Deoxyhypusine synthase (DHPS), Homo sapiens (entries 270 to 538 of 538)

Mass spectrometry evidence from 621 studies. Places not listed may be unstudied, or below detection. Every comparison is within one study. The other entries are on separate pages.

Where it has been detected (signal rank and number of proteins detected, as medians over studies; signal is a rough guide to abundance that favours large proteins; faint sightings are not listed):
  bronchial epithelial cells (Homo sapiens with Severe acute respiratory syndrome coronavirus 2) — rank 3200 of 5400 (1 study)
  HPNE cells — rank 3100 of 4900 (1 study)
  LS180 cells — rank 4500 of 11000 (1 study)
  iPSC-derived endothelial cells — rank 3600 of 6700 (1 study)
  KYSE-270 cells — rank 4000 of 8300 (1 study)
  BLM cells — rank 3800 of 7700 (1 study)
  intestinal epithelial cell monolayers — rank 3200 of 5500 (1 study)
  PLB-985 cells — rank 3400 of 5900 (1 study)
  WM239A cells — rank 3700 of 7200 (1 study)
  HUVEC — rank 4100 of 8500 (3 studies, 3300 to 4700)
  TT cells — rank 4000 of 8100 (1 study)
  KG-1a cells — rank 3400 of 6000 (1 study)
  U251 cells — rank 3600 of 6600 (2 studies, 3500 to 3800)
  AGS cells — rank 3200 of 5300 (3 studies, 3000 to 3400)
  enteroids — rank 3600 of 6300 (1 study)
  bone marrow plasma cells — rank 3400 of 5900 (1 study)
  umbilical vein endothelial cells — rank 3200 of 5200 (3 studies, 1300 to 3600)
  lung endothelial cells — rank 4100 of 8500 (1 study)
  U-87 MG cells — rank 4000 of 7900 (2 studies, 3200 to 4800)
  BE(2)-C cells — rank 3300 of 5400 (2 studies, 2100 to 4500)
  SD-1 cells — rank 3400 of 5700 (1 study)
  embryoid bodies — rank 3800 of 7200 (1 study)
  urothelial cells — rank 3900 of 7500 (1 study)
  jejunal enteroids — rank 3700 of 6700 (1 study)
  1BR3-hTERT cells — rank 3900 of 7400 (1 study)
  K029A cells — rank 3700 of 6600 (1 study)
  OE33 cells — rank 3100 of 4600 (2 studies, 2400 to 3700)
  HepG2 cells — rank 4000 of 7700 (13 studies, middle half 3300 to 4600)
  Kasumi-1 cells — rank 3500 of 5900 (1 study)
  A549-hACE2 cells (Homo sapiens with Severe acute respiratory syndrome coronavirus 2) — rank 3800 of 6700 (1 study)
  choroid plexus organoids — rank 3600 of 6300 (1 study)
  HEL cells — rank 3400 of 5500 (1 study)
  SCC13 cells — rank 3000 of 4400 (1 study)
  liver endothelial cells — rank 4300 of 8400 (1 study)
  143B cells — rank 3100 of 4500 (1 study)
  SaOS-2 cells — rank 3900 of 7000 (1 study)
  bronchial epithelial cells (Homo sapiens with Severe acute respiratory syndrome-related coronavirus) — rank 3400 of 5400 (1 study)
  A549-hACE2 cells — rank 3800 of 6700 (1 study)
  H460 cells — rank 3800 of 6500 (1 study)
  kidney endothelial cells — rank 4400 of 8500 (1 study)
  H4 cells — rank 3400 of 5100 (1 study)
  CD4+ CAR-T cells — rank 3400 of 5100 (1 study)
  Huh7 cells (Homo sapiens with SARS coronavirus) — rank 3800 of 6500 (1 study)
  A549-ACE2 cells — rank 3500 of 5400 (2 studies, 3100 to 4000)
  HT-29 cells — rank 4400 of 8300 (4 studies, 2500 to 4500)
  HFFF2 cells (Homo sapiens with Human betaherpesvirus 5) — rank 4000 of 6800 (1 study)
  bronchial epithelial cells — rank 3600 of 5500 (1 study)
  BT-20 cells — rank 4400 of 8100 (1 study)
  medulloblastoma — rank 4300 of 7700 (2 studies, 3200 to 5300)
  iPSC-derived dopaminergic neurons — rank 4500 of 8800 (1 study)
  MEG-01 cells — rank 4200 of 7400 (1 study)
  H441 cells — rank 4300 of 7700 (2 studies, 4000 to 4600)
  BT-549 cells — rank 4100 of 7000 (3 studies, 1900 to 4700)
  A-498 cells — rank 4200 of 7400 (1 study)
  leukemic stem/progenitor cells — rank 4300 of 7800 (1 study)
  KURAMOCHI cells — rank 3500 of 5100 (1 study)
  293T cells — rank 4300 of 7600 (1 study)
  MIA PaCa-2 cells — rank 3800 of 6100 (8 studies, middle half 3200 to 4000)
  fibroblasts (Homo sapiens with human cytomegalovirus) — rank 4000 of 6600 (1 study)
  KG-1 cells — rank 3800 of 6000 (1 study)
  293T cells (Homo sapiens with Severe acute respiratory syndrome coronavirus 2) — rank 4300 of 7600 (1 study)
  iPSC-derived neurons — rank 4300 of 7500 (4 studies, 2400 to 4800)
  PSN1 cells — rank 4700 of 8900 (1 study)
  peripheral blood mononuclear cells — rank 4000 of 6300 (1 study)
  blood outgrowth endothelial cells — rank 4600 of 8300 (1 study)
  IMR-90 cells — rank 4400 of 7500 (1 study)
  ovarian tumor — rank 4600 of 8100 (2 studies, 4300 to 4900)
  renal proximal tubular epithelial cells (Homo sapiens with BK polyomavirus) — rank 4400 of 7500 (1 study)
  HFFF-TERT fibroblasts (Homo sapiens with Human betaherpesvirus 5) — rank 4300 of 7000 (2 studies, 3800 to 4800)
  RCC4 cells — rank 4100 of 6300 (1 study)
  gastric cancer cell lines — rank 4500 of 7500 (1 study)
  SW1463 cells — rank 4800 of 8600 (1 study)
  mesangial cells — rank 4300 of 6800 (1 study)
  Huh7 cells (Homo sapiens with Severe acute respiratory syndrome coronavirus 2) — rank 4600 of 7600 (1 study)
  iPSC-derived macrophages — rank 5000 of 9100 (1 study)
  HMy2.C1R cells — rank 4600 of 7700 (1 study)
  AsPC-1 cells — rank 4300 of 6700 (1 study)
  renal proximal tubular epithelial cells — rank 4600 of 7500 (1 study)
  lung — rank 5000 of 8800 (3 studies, 2900 to 7200)
  Calu-3 cells (Homo sapiens with Severe acute respiratory syndrome coronavirus 2) — rank 4600 of 7400 (4 studies, 2300 to 5100)
  MCF7 and T47D cells — rank 4600 of 7400 (1 study)
  trophectoderm-like cells — rank 5000 of 8600 (1 study)
  foreskin fibroblasts — rank 4600 of 7200 (1 study)
  KBM-7 cells — rank 4700 of 7500 (1 study)
  D283 Med cells — rank 5400 of 9600 (1 study)
  liver sinusoidal endothelial cells — rank 4600 of 6800 (1 study)
  cardiac endothelial cells — rank 5100 of 8400 (1 study)
  prostate cancer organoids — rank 4700 of 7100 (1 study)
  hESC-derived organoids — rank 4800 of 7200 (1 study)
  lentoid bodies — rank 5300 of 8700 (1 study)
  Flp-In T-REx 293 cells — rank 5200 of 8300 (1 study)
  kidney tubular epithelial cells — rank 5500 of 9200 (1 study)
  dermal fibroblasts — rank 4800 of 7100 (2 studies, 3700 to 5900)
  colorectal tumor — rank 5700 of 10000 (1 study)
  SEM cells — rank 5200 of 8100 (1 study)
  Caco-2 cells (Homo sapiens with Severe acute respiratory syndrome coronavirus 2) — rank 5000 of 7400 (1 study)
  medulloblastoma tumor — rank 5400 of 8300 (1 study)
  endothelial colony forming cells — rank 5500 of 8300 (1 study)
  mobilized peripheral blood CD34+ cells — rank 5600 of 8300 (1 study)
  prefrontal cortex — rank 5800 of 8500 (1 study)

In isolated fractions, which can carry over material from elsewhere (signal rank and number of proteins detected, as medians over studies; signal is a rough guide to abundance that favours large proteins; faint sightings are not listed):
  fibroblasts, cytosol — rank 840 of 6100 (1 study)
  fibroblasts, cytosol (Homo sapiens with Murine respirovirus) — rank 860 of 5900 (1 study)
  MDA-MB-231 cells, cytosol — rank 1100 of 4200 (1 study)
  HEK293F cells, cytoplasm — rank 1500 of 5700 (1 study)

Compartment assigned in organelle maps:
  cytosol — U2OS cells, Flp-In 293 cells, HEK293 cells, SGBS adipocytes, SGBS preadipocytes, CFBE41o- cells

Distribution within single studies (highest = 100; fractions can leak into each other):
  SUM149PT cells 100, MCF7 cells 77, MDA-MB-157 cells 72, CAL-51 cells 60, down to HCC1419 cells 43
  HCC1937 cells 100, BT-549 cells 96, MDA-MB-231 cells 74, HCC1599 cells 68, down to SUM185PE cells 38
  induced pluripotent stem cells 100, embryoid bodies 79, foreskin fibroblasts 55
  foreskin fibroblasts 100, embryonic stem cells 79, embryoid bodies 56
  PL-21 cells 100, OCI-AML5 cells 94, UT-7 cells 75, SET-2 cells 71, down to KG-1 cells 27
  A375 cells 100, SK-MEL-1 cells 38, SH-4 cells 30, RPMI-7951 cells 23, down to G-361 cells 11
  Jurkat cells 100, DND-41 cells 96, BE-13 cells 83, TANOUE cells 78, down to Kasumi-10 cells 26
  Jurkat cells 100, SK-N-AS cells 47, CAL-33 cells 36, HEK293T cells 22
  HCT116 cells 100, HEK293T cells 83, RPE1 cells 78, U2OS cells 51
  Hep3B cells 100, PH5CH hepatocytes 95, Huh7 cells 95, HLE cells 89, down to HuH-6 cells 43
  NCI-H1975 cells 100, Jurkat cells 81, SK-MEL-147 cells 77, NCI-H2030 cells 63, down to LPS141 cells 25
  SW1990 cells 100, Panc 10.05 cells 52, PANC-1 cells 41, MIA PaCa-2 cells 24, down to HPAC cells 16
  PH5CM-LTb1 cells 100, PH5CH-LTm cells 96, Hep3B cells 88, Huh7 cells 84, down to Huh-6 cells 38
  OVSAHO cells 100, A2780 cells 58, ES-2 cells 54, CaOV3 cells 34, down to NIH:OVCAR-3 cells 14
  fractions of neural stem cells: cytosol 100, whole 82, nucleus 23
  NOMO-1 cells 100, K562 cells 53, MOLM-16 cells 20

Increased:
  PeS-9 (4 µM, 48 h) vs DMSO vehicle — human 22Rv1 prostate cancer cells — 1.6-fold (n=3)
  22Rv1 prostate cancer cells vs benign RWPE-1 cells, both in MEM — human 22Rv1 prostate cancer cells vs human RWPE-1 benign prostate epithelial cells — 1.9-fold (n=3)
  NS1 G184R vs NS1 G184 virus (dsRNA-binding mutant, F103/M106 background) — human A549 cells — 1.6-fold (n=6)
  adrenocortical tumour vs normal adrenal tissue — adrenal gland tissue from children — 1.6-fold (n=32)
  triple-negative breast tumor vs matched adjacent non-tumor tissue — surgically resected breast tissue from patients with triple-negative breast cancer — 1.9-fold (n=9)
  BT-549 triple-negative breast cancer cells vs non-tumorigenic MCF-10A cells — human BT-549 breast cancer cells vs human MCF-10A breast epithelial cells — 2.5-fold (n=9)
  SARS-CoV-2 infection (24 h) vs mock — human Calu-3 cells — 1.4-fold (n=3)
  alpha variant SARS-CoV-2 (7 days) vs not infected — human Calu-3 lung adenocarcinoma cells — 1.5-fold (n=3)
  48 h after BCR stimulation vs before stimulation — primary chronic lymphocytic leukemia B cells from peripheral blood of patients, cultured ex vivo — 5.1-fold (n=6)
  96 h after BCR stimulation vs before stimulation — primary chronic lymphocytic leukemia B cells from peripheral blood of patients, cultured ex vivo — 3.7-fold (n=6)
  rosiglitazone vs solvent control — adipocytes differentiated in culture from stromal vascular fraction cells of human subcutaneous adipose tissue — 2.4-fold (n=7)
  invasive carcinoma vs FOXJ1-negative epithelium — laser-microdissected epithelial cells from human fallopian tube lesions and high-grade serous carcinoma — 1.6-fold (n=6)
  AIFM1 knockout vs wild type — AIFM1 complex size-exclusion fractions (100-200 kDa) of lysates from human HEK293T cells — quantified only in AIFM1 KO (n=4)
  HCMV infection (72 h) vs mock, in wild-type cells — human HFF-1 foreskin fibroblasts — 1.7-fold (n=4)
  iPSC 201B7 vs parental dermal fibroblasts — human induced pluripotent stem cells 201B7 vs human dermal fibroblasts HDF1388 in culture — 3.4-fold (n=3)
  chronic BRAF-inhibitor resistant vs parental, both DMSO-treated — human K029A melanoma cells — 2.3-fold (n=3)
  imatinib-resistant ImR vs parental K562, both drug-free — human K562 chronic myeloid leukemia cells and their imatinib-resistant derivative ImR — 1.5-fold (n=4)
  HOTAIRM1 shRNA knockdown vs non-target shRNA — human LN-229 glioblastoma cells stably expressing shRNA — 1.5-fold (n=4)
  bicalutamide-resistant vs parental — human LNCaP prostate cancer cells grown as 3D organoids in matrix — 1.5-fold (n=4)
  large cell neuroendocrine carcinoma vs adenocarcinoma — early-stage non-small cell lung cancer tumours — 1.3-fold (n=10)
  stimulation (anti-CD3/CD28, IL-12, IL-18, 18 h) vs IL-2 only — IL-2 expanded human MAIT cells isolated from blood and cultured — 2.1-fold (n=4)
  co-culture with neural progenitor cells vs spheroids alone — human MCF-7 breast cancer cells FACS-sorted from 3D spheroids — 1.6-fold (n=4)
  cisplatin-resistant vs cisplatin-sensitive — human MDA-MB-231 triple-negative breast cancer cells — 1.5-fold (n=3)
  Melbourne Medium vs conventional DMEM, both in 2D culture — human MDA-MB-231 breast cancer cells — 2.2-fold (n=4)
  MDA-MB-231 triple-negative breast cancer cells vs non-tumorigenic MCF-10A cells — human MDA-MB-231 breast cancer cells vs human MCF-10A breast epithelial cells — 2.7-fold (n=9)
  long-term zinc treatment vs untreated — human PC-3 prostate cancer cells — 1.6-fold (n=3)
  PC3 prostate cancer cells vs benign RWPE-1 cells, both in MEM — human PC3 prostate cancer cells vs human RWPE-1 benign prostate epithelial cells — 1.6-fold (n=3)
  JNJ-64619178 plus indisulam (96 h) vs DMSO — human PSN1 pancreatic cancer cells — 2.1-fold (n=8)
  STAU1 knockdown vs control — human RD embryonal rhabdomyosarcoma cells — 1.8-fold (n=3)
  12 h after enzymatic dissociation vs undissociated monolayer — human induced pluripotent stem cell-derived retinal pigment epithelium monolayers — 1.4-fold (n=3)
  48 h after enzymatic dissociation vs undissociated monolayer — human induced pluripotent stem cell-derived retinal pigment epithelium monolayers — 1.8-fold (n=3)
  rosiglitazone vs DMSO (4 days) — in vitro differentiated human SGBS adipocytes — 1.8-fold (n=4)
  rosiglitazone vs DMSO (8 days) — in vitro differentiated human SGBS adipocytes — 2.4-fold (n=3)
  10 µM TBBPS vs DMSO (8 days) — in vitro differentiated human SGBS adipocytes — 1.5-fold (n=4)
  10 µM TCBPS vs DMSO (8 days) — in vitro differentiated human SGBS adipocytes — 1.6-fold (n=4)
  acidic pH 6.4 vs pH 7.4, both in hypoxia — human SW1222 colorectal cancer cells — 2.1-fold (n=3)
  chronic vs acute stimulation at day 8 — in vitro stimulated primary human T cells — 1.6-fold (n=3)

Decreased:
  6 Gy irradiation (48 h) vs untreated, in PBRM1 knockout cells — human 1BR3-hTERT immortalized fibroblasts — 1.6-fold (n=2)
  CR-1-31-B (10 nM, 36 h) vs DMSO — human A375 melanoma cells — 1.6-fold (n=4)
  NS1 G184R vs NS1 G184 virus (F103/M106 background) — human A549 cells — 1.5-fold (n=6)
  MDM2 knockout vs non-targeting control, both infected with SARS-CoV-2 — human A549 lung adenocarcinoma cells expressing ACE2 and H2B-mRFP, infected with SARS-CoV-2 — 1.7-fold (n=4)
  bleomycin (60 ug/mL, 72 h) vs DMSO control — human A549 lung adenocarcinoma cells — 1.8-fold (n=5)
  dexamethasone (1 µM, 48 h) vs untreated — human A549 lung adenocarcinoma cells — 1.7-fold (n=4)
  osteogenic induction for 14 days vs growth medium (day 0), mock control cells — human ASC/TERT1 adipose-derived mesenchymal stem cells carrying an empty vector — 2.1-fold (n=3)
  prototypic OROV BeAn infection vs mock — brain organoids derived from human induced pluripotent stem cells — 2.7-fold (n=3)
  1% O2 vs 20% O2 for 7 days — primary human coronary artery endothelial cells cultured for 7 days — quantified only in 20% O2 (n=5)
  cortical organoids (IDMA medium) vs undifferentiated iPSCs — 10-week cortical organoids differentiated from human induced pluripotent stem cells vs human induced pluripotent stem cells (UCLiOO017-A-1 line) — 2.2-fold (n=3)
  Torin plus ATR inhibitor vs Torin alone — cultured human cells (FamB set) — 1.4-fold (n=4)
  embryoid body differentiation vs undifferentiated stem cells — embryoid bodies differentiated from human H9 embryonic stem cells vs human H9 embryonic stem cells — 1.4-fold (n=3)
  embryoid body differentiation vs undifferentiated stem cells — embryoid bodies differentiated from human HS980 embryonic stem cells vs human HS980 embryonic stem cells — 1.4-fold (n=3)
  5 µM FRB44 vs untreated — patient-derived GNS166 glioma stem cells cultured as adherent neural stem cell cultures — 1.6-fold (n=4)
  YRDC knockdown vs control knockdown, both in high threonine medium — human GSC456 glioblastoma stem cells — 1.6-fold (n=4)
  gefitinib-resistant HCC827/GR vs parental HCC827 — human HCC827 lung adenocarcinoma cells — 1.7-fold (n=3)
  AAV5 triple transfection (72 h) vs mock transfection — human FreeStyle 293-F (HEK293) suspension cells — 2.2-fold (n=3)
  ATP5MG-tFT expression vs no fusion protein — human HEK293 Flp-In T-REx cells — quantified only in no fusion (n=4)
  BI03058451 (1 µM, 24 h) vs DMSO — human HEK293 cells — 1.5-fold (n=3)
  cycloheximide (100 µg/ml, 24 h) vs DMSO — human HEK293 cells — 1.5-fold (n=3)
  CC-885 (1 µM, 24 h) vs DMSO — human HEK293 cells — 1.3-fold (n=3)
  hypoxia (1% O2, 1 week) vs normoxia (21% O2) — human HEK293 wild-type cells — 2.3-fold (n=3)
  chronic heat stress 39 °C for 1 day vs 37 °C, wild type — human HEK293T cells — 1.9-fold (n=3)
  sodium butyrate plus IL-5 (5 days) vs undifferentiated — human HL-60 clone 15 cells — 2.5-fold (n=4)
  Torin2 (24 h) vs DMSO — human HMC3 microglial cells — 1.7-fold (n=3)
  ionizing radiation-induced senescence vs proliferating cells — human hTERT RPE-1 retinal pigment epithelial cells — 2.8-fold (n=4)
  day 7 vs day 0 of differentiation — human imBMEP-A immortalized bone marrow erythroid progenitor cells — 4.9-fold (n=8)
  replicative senescent vs proliferative — NP-40-insoluble fraction of human IMR90 lung fibroblasts — 1.5-fold (n=4)
  replicative senescent vs proliferative — NP-40-soluble fraction of human IMR90 lung fibroblasts — 1.7-fold (n=4)
  replicative senescent vs proliferative, both ATP-supplemented — NP-40-soluble fraction of human IMR90 lung fibroblasts — 1.5-fold (n=4)
  replicative senescent vs proliferative — total lysate of human IMR90 lung fibroblasts — 1.6-fold (n=4)
  Inflachromene (5 days) vs untreated — proliferative early-passage human IMR90 lung fibroblasts — 1.6-fold (n=3)
  serum starvation (0.01% FBS, 1 day) vs complete medium — proliferative early-passage human IMR90 lung fibroblasts — 2.2-fold (n=3)
  induced hepatocytes vs iPSCs, both control — induced hepatocytes differentiated from human iPSCs in culture vs human induced pluripotent stem cells — 2-fold (n=5)
  Ngn2-induced neurons (18 days) vs hiPSCs — human hiPSC-derived Ngn2-induced neurons vs human hiPSCs — 3.3-fold (n=2)
  day 1 vs day 0 of neuronal differentiation — H9 human embryonic stem cells differentiating into induced neurons by NGN2 induction — 1.4-fold (n=2)
  day 2 vs day 0 of neuronal differentiation — H9 human embryonic stem cells differentiating into induced neurons by NGN2 induction — 1.4-fold (n=2)
  day 4 vs day 0 of neuronal differentiation — H9 human embryonic stem cells differentiating into induced neurons by NGN2 induction — 1.8-fold (n=2)
  day 6 vs day 0 of neuronal differentiation — H9 human embryonic stem cells differentiating into induced neurons by NGN2 induction — 1.7-fold (n=2)
  day 8 vs day 0 of neuronal differentiation — H9 human embryonic stem cells differentiating into induced neurons by NGN2 induction — 1.5-fold (n=2)
  day 7 of neuronal induction vs undifferentiated iPSCs — human iPSC-derived cells carrying doxycycline-inducible NGN2, cultured feeder-free — 2.4-fold (n=3)
  day 14 of neuronal induction vs undifferentiated iPSCs — human iPSC-derived cells carrying doxycycline-inducible NGN2, cultured feeder-free — 4.1-fold (n=3)
  day 17 of differentiation vs day 0 — human induced pluripotent stem cells differentiated into keratinocytes in culture — 1.7-fold (n=5)
  day 7 of neuronal differentiation vs undifferentiated iPSCs — human KOLF2.1J iPSCs differentiated into neurons in culture — 2.1-fold (n=5)
  day 10 of neuronal differentiation vs undifferentiated iPSCs — human KOLF2.1J iPSCs differentiated into neurons in culture — 1.8-fold (n=5)
  day 14 of neuronal differentiation vs undifferentiated iPSCs — human KOLF2.1J iPSCs differentiated into neurons in culture — 2.3-fold (n=5)
  day 21 of neuronal differentiation vs undifferentiated iPSCs — human KOLF2.1J iPSCs differentiated into neurons in culture — 3.2-fold (n=5)
  day 28 of neuronal differentiation vs undifferentiated iPSCs — human KOLF2.1J iPSCs differentiated into neurons in culture — 3.7-fold (n=5)
  day 5 vs day 0 of doxycycline-induced NGN3 differentiation — human NGN3-inducible iPSC-derived neurons (NGN3m line) differentiated in culture — 2.5-fold (n=3)
  day 5 vs day 3 of doxycycline-induced NGN3 differentiation — human NGN3-inducible iPSC-derived neurons (NGN3m line) differentiated in culture — 2.7-fold (n=3)
  day 7 of differentiation vs day 0 iPSCs — human Ff-I01 iPSCs differentiated into hepatocyte-like cells in 2D culture — 2.6-fold (n=3)
  day 9 of differentiation vs day 0 iPSCs — human Ff-I01 iPSCs differentiated into hepatocyte-like cells in 2D culture — 3.8-fold (n=3)
  day 11 of differentiation vs day 0 iPSCs — human Ff-I01 iPSCs differentiated into hepatocyte-like cells in 2D culture — 4.6-fold (n=3)
  day 13 of differentiation vs day 0 iPSCs — human Ff-I01 iPSCs differentiated into hepatocyte-like cells in 2D culture — 5.7-fold (n=3); this study has 2 more such comparisons
  apical-out suspension culture vs Matrigel culture, both in differentiation medium for 6 days — human jejunal enteroids derived from adult stem cells — 2.4-fold (n=4)
  differentiation day 1 (24 h) vs proliferating myoblasts (day -1) — immortalized human KM155C25 skeletal muscle satellite cells — 1.7-fold (n=3)
  differentiation day 2 (48 h) vs proliferating myoblasts (day -1) — immortalized human KM155C25 skeletal muscle satellite cells — 1.4-fold (n=3)
  differentiation day 3 (72 h) vs proliferating myoblasts (day -1) — immortalized human KM155C25 skeletal muscle satellite cells — 1.5-fold (n=3)
  differentiation day 4 (96 h) vs proliferating myoblasts (day -1) — immortalized human KM155C25 skeletal muscle satellite cells — 1.5-fold (n=3)
  compound T (48 h) vs DMSO — human LNCaP cells — 1.6-fold (n=3)
  tamoxifen-resistant (TAMR) vs parental, both serum-starved and unstimulated — human MCF7 breast cancer cells — 1.8-fold (n=3)
  tamoxifen-resistant (TAMR) cells with 4-hydroxytamoxifen vs parental cells in normal medium — human MCF7 breast cancer cells — 1.5-fold (n=3)
  PLXNB2 siRNA knockdown vs control siRNA, both as clusters — human MDA-MB-231 breast cancer cells — 1.6-fold (n=3)
  palbociclib (7 days) vs DMSO, in serum-containing medium — human MDA-MB-231 breast cancer cells — 2.4-fold (n=2)
  palbociclib (7 days) vs DMSO, serum-free medium for the last 24 h — human MDA-MB-231 breast cancer cells — 2.3-fold (n=3)
  palbociclib (7 days) vs DMSO — serum-free culture medium of human MDA-MB-231 breast cancer cells — 2-fold (n=3)
  100 nM crenolanib vs DMSO control — human MOLM-14 acute myeloid leukemia cells — 1.8-fold (n=3)
  crenolanib plus HPI-1 combination vs DMSO control — human MOLM-14 acute myeloid leukemia cells — 1.8-fold (n=3)
  CAF-induced MDSC vs immature dendritic cells — monocyte-derived myeloid cells from healthy human blood donors — 2.6-fold (n=3)
  IGF1 supplementation vs none, day 9 of differentiation — primary human myotubes differentiated in culture from skeletal muscle myoblasts in serum-free medium — 2.4-fold (n=4)
  day 10 vs day 1 of differentiation, with IGF1 — primary human myotubes differentiated in culture from skeletal muscle myoblasts in serum-free medium — 2.3-fold (n=4)
  MEK inhibitor (72 h) vs DMSO — human high-grade serous ovarian cancer cells — 1.8-fold (n=3)
  RMC-7977 (168 h) vs DMSO — human PANC-1 pancreatic cancer cells — 2-fold (n=3)
  day 3 vs day 0 of neuronal induction, 2D culture — human ReNcell neural stem cells differentiated into neurons — 2.2-fold (n=2)
  day 8 vs day 0 of neuronal induction, 2D culture — human ReNcell neural stem cells differentiated into neurons — 2.2-fold (n=2)
  day 18 vs day 0 of neuronal induction, 2D culture — human ReNcell neural stem cells differentiated into neurons — 2.7-fold (n=2)
  day 3 vs day 0 of neuronal induction, 3D culture — human ReNcell neural stem cells differentiated into neurons — 2.6-fold (n=2); this study has 2 more such comparisons
  CTCF degradation by IAA (48 h) vs untreated — human SEM B-cell acute lymphoblastic leukemia cells carrying an auxin-inducible degron on CTCF — 1.4-fold (n=3)
  differentiation for 10 days vs undifferentiated, wild type — human SH-SY5Y neuroblastoma cells — 1.6-fold (n=3)
  DOT1L inhibitor plus EZH2 inhibitor vs DMSO — human SU-DHL-6 diffuse large B cell lymphoma cells — 1.6-fold (n=4)
  MZ1-resistant vs parental — human SUM159 breast cancer cells — 2.4-fold (n=4)
  20 nm ammonium gold nanoparticles (15 µg/mL, 24 h) vs untreated — undifferentiated human THP-1 monocytic cells — 2.6-fold (n=3)
  PMA-differentiated M0 macrophages vs undifferentiated THP-1 monocytes — PMA-differentiated human THP-1 macrophages vs human THP-1 cells — 2.2-fold (n=3)
  DON vs untreated — human U1 promonocytic cells latently infected with HIV-1 — 1.5-fold (n=3)
  DON plus prostratin vs untreated — human U1 promonocytic cells latently infected with HIV-1 — 1.6-fold (n=3)
  temozolomide for 6 days vs untreated — human U251 glioblastoma cells under continuous temozolomide treatment — 1.6-fold (n=5)
  TNF plus Smac mimetic plus IDN-6556 (7 h) vs untreated — culture supernatant of human U937 cells — 2-fold (n=4)
  DON vs untreated — human U937 promonocytic cells — 1.8-fold (n=3)
  DON plus prostratin vs untreated — human U937 promonocytic cells — 1.8-fold (n=3)
  etoposide-resistant WERI-ETOR vs parental WERI-RB1 — human WERI-RB1 retinoblastoma cells — 1.8-fold (n=5)

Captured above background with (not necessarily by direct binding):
  V5-CT45 pull-down vs V5 alone — anti-V5 pull-downs from human COV318 ovarian cancer cells — quantified only in COV318 V5-CT45 (n=3)
  FLAG-MAPK1 pull-down vs empty vector pull-down — anti-FLAG pull-downs from human HCT116 colon cancer cells — 16-fold (n=6)
  hydroxylamine-treated (S-palmitoylated protein enrichment) vs no hydroxylamine control — acyl-biotin exchange streptavidin pull-downs from human HEK293 cells — quantified only in hydroxylamine (n=4)
  PSMA4-BirA* pull-down vs BirA* alone — streptavidin pull-downs from human HEK293T (Flp-In T-REx 293) cells with tetracycline-induced expression of the biotin ligase BirA*, grown with biotin — 3.4-fold (n=4)
  PSMC2-BirA* pull-down vs BirA* alone — streptavidin pull-downs from human HEK293T (Flp-In T-REx 293) cells with tetracycline-induced expression of the biotin ligase BirA*, grown with biotin — 6-fold (n=4)
  FLAG-YARS1 pull-down vs FLAG tag alone — anti-FLAG pull-downs from human HEK293T cells transfected with FLAG-tagged YARS1 vs anti-FLAG pull-downs from human HEK293T cells transfected with FLAG tag only — quantified only in FLAG-YARS1 (n=3)
  FLAG-MAPK1 pull-down vs empty vector pull-down — anti-FLAG pull-downs from human HKE3 colon cancer cells — 7.7-fold (n=6)

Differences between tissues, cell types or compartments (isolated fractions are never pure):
  late vs early endosomes, infected without amphotericin B — Homo sapiens A549 cells — 1.6-fold higher (n=3)
  nucleus vs cytosol, resting cells — Homo sapiens CD4+ T cells — 2.5-fold lower (n=3)
  membrane/organelle fraction vs cytosol, resting cells — Homo sapiens CD4+ T cells — 2.3-fold lower (n=3)
  FOXJ1-positive vs FOXJ1-negative epithelium — laser-microdissected epithelial cells from human fallopian tube lesions and high-grade serous carcinoma — 1.9-fold higher (n=25)
  fibroblasts vs iPSCs — Homo sapiens — 1.7-fold lower (n=3)
  nuclear fraction vs cytoplasmic fraction — Homo sapiens HEK293F cells — 5.4-fold lower (n=4)
  HepG2 cells vs PH5CH hepatocytes — Homo sapiens — 2-fold lower (n=3)
  HUVECs vs iPSCs — Homo sapiens — 2.3-fold lower (n=3)
  KURAMOCHI vs OVSAHO cells — Homo sapiens — 6.6-fold lower (n=6)
  KURAMOCHI vs CAOV3 cells — Homo sapiens — 2.2-fold lower (n=6)
  nucleus vs whole cell input — human neural stem cells — 3.1-fold lower (n=4)
  nucleus vs cytosol — human neural stem cells — 3.8-fold lower (n=4)
  hSYN1::dTomato+ neurons vs SOX2::EGFP+ progenitors at day 60 — Homo sapiens — 1.5-fold higher (n=3)
  hSYN1::dTomato+ neurons vs SOX2::EGFP+ progenitors at day 90 — Homo sapiens — 1.6-fold higher (n=3)